Title: Mto1 (5-taurinomethyluridine-[tRNA] synthase subunit MTO1, mitochondrial), Rattus norvegicus [F1LYH3]

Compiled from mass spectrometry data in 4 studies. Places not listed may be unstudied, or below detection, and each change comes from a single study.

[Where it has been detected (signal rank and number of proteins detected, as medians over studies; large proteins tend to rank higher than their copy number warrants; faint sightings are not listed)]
* kidney tubules — no. 3900 of 5900 (1 study)
* heart — no. 4600 of 6700 (1 study)
* INS-1E cells — no. 6100 of 10000 (1 study)

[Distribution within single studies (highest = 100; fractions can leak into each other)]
* fractions of INS-1E cells: membranes 100, whole 34, nucleus 24

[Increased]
* lung tissue of rats | 6 h after oleic acid vs before treatment | 2x (n=3)

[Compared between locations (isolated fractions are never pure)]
* Rattus norvegicus INS-1E cells | membrane fraction vs total lysate | 2.3x higher (n=3)